Arabidopsis thaliana RPL9 – Large ribosomal subunit protein bL9c

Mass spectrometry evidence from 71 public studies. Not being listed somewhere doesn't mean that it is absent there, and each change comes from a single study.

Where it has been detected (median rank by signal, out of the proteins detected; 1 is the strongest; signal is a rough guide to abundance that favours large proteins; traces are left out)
- whole plant — #180 of 4600 (5 studies, 64 to 490)
- shoot — #270 of 4400 (5 studies, 85 to 1300)
- rosette — #240 of 3100 (4 studies, 120 to 460)
- seedling (Arabidopsis thaliana with Actinacidiphila bryophytorum) — #210 of 2400 (1 study)
- seedling (Arabidopsis thaliana with Actinacidiphila cocklensis) — #220 of 2400 (1 study)
- seedling — #360 of 3800 (21 studies, middle half 240 to 480)
- leaf — #280 of 2300 (16 studies, middle half 220 to 400)
- seed — #1700 of 7800 (1 study)
- leaf epidermis — #1200 of 3700 (1 study)
- leaf epidermis (Arabidopsis thaliana with Fusarium graminearum) — #1200 of 3600 (1 study)
- cultured cells — #1300 of 2800 (1 study)
- dry seed — #1700 of 2800 (1 study)
- cell suspension culture — #2900 of 4800 (1 study)
- root — #3500 of 6600 (3 studies, 3100 to 4300)

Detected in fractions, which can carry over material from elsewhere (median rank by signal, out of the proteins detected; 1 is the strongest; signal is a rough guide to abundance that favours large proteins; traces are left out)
- chloroplasts — #140 of 3700 (1 study)
- seed, monosomes — #190 of 6300 (1 study)
- leaf, soluble fraction — #120 of 2000 (2 studies, 87 to 150)
- leaf, cell wall — #180 of 2300 (1 study)
- leaf, thylakoid membranes — #150 of 1100 (3 studies, 110 to 160)
- thylakoid, stroma lamellae — #97 of 410 (1 study)
- seed, polysomes — #490 of 5300 (1 study)
- shoot, thylakoids — #460 of 2600 (1 study)
- cotyledon, soluble fraction — #400 of 1800 (1 study)
- leaf, chloroplasts — #360 of 1400 (1 study)
- leaf, membranes — #570 of 2600 (1 study)
- inflorescence, nuclei-enriched extract — #910 of 3200 (1 study)
- cell suspension culture, soluble fraction — #1700 of 6000 (1 study)

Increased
- dry seeds of Arabidopsis thaliana | YFP-AFP2 overexpression vs dwa1 dwa2 double mutant, both in dwa1 dwa2 background | 2.6× (n=3)
- seeds of Arabidopsis thaliana Col-0 | 48 h vs 26 h after imbibition | 9.6× (n=3)
- seeds of Arabidopsis thaliana Col-0 | 72 h vs 48 h after imbibition | 3.7× (n=3)
- seedlings of Arabidopsis thaliana Col-0 | clpc1 mutant vs wild type | 1.6× (n=3)
- whole seedlings of Arabidopsis thaliana Col-0 grown 3 days in the dark | 24 h white light vs 0 h (etiolated) | 2.2× (n=3)
- whole seedlings of Arabidopsis thaliana Col-0 grown 3 days in the dark | 48 h white light vs 0 h (etiolated) | 3.6× (n=3)
- whole seedlings of Arabidopsis thaliana Col-0 grown 3 days in the dark | 72 h white light vs 0 h (etiolated) | 4× (n=3)
- whole seedlings of Arabidopsis thaliana Col-0 grown 3 days in the dark | 96 h white light vs 0 h (etiolated) | 4.2× (n=3)
- shoots of Arabidopsis thaliana seedlings | 48 h phosphate resupply vs continued phosphate starvation | 2.7× (n=4)
- Arabidopsis thaliana cell suspension cultures | light-grown vs dark-grown | 2.1× (n=4)

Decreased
- rosette leaves of Arabidopsis thaliana Col-0 plants | combined high light and chilling stress (72 h) vs control conditions, in Col-0 | 1.5× (n=3)
- rosette leaves of hydroponically grown Arabidopsis thaliana Col-0 plants | iron deficiency vs control | 1.5× (n=4)
- rosette leaves of hydroponically grown Arabidopsis thaliana Col-0 plants | simultaneous copper and iron deficiency vs control | 1.9× (n=4)
- seeds of Arabidopsis thaliana accession Cvi-0 vs seeds of Arabidopsis thaliana accession Col-0 | Cvi-0 vs Col-0, imbibed seeds, monosomal fraction | 5.3× (n=3)
- 3-day-old Arabidopsis thaliana seedlings | heterozygous uS10c deletion vs wild type | 1.5× (n=3)
- 3-day-old Arabidopsis thaliana seedlings | bpg2 mutant with heterozygous uS10c deletion vs wild type | 3× (n=3)
- 6-day-old Arabidopsis thaliana Col-0 seedlings | lincomycin vs untreated, in Col-0 | 110× (n=3)
- 6-day-old Arabidopsis thaliana gun1-102 mutant seedlings | lincomycin vs untreated, in gun1-102 mutant | 66× (n=3)
- whole Arabidopsis thaliana plants | var1-1 mutant vs wild type, under cold stress at 12 °C | 2.9× (n=3)
- Arabidopsis thaliana Col-0 plants | nitrogen starvation vs control with nitrogen | 1.9× (n=4)
- Arabidopsis thaliana plants | nitrogen starvation vs control with nitrogen, in atg5 knockout | 3× (n=4)
- Arabidopsis thaliana plants | nitrogen starvation vs control with nitrogen, in atg7 knockout | 3.6× (n=4)
- Arabidopsis thaliana plants | nitrogen starvation vs control with nitrogen, in atg8 nine-gene mutant | 2.9× (n=4)

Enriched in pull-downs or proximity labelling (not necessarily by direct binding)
- oligo(dT) RNA interactome capture pull-downs from leaves of mature Arabidopsis thaliana Col-0 plants | UV crosslinked vs non-crosslinked oligo(dT) capture | 24× (n=4)
- streptavidin pull-downs of biotinylated proteins from Arabidopsis thaliana seedlings expressing TurboID | ERC1-TurboID pull-down vs TurboID alone | 6.8× (n=3)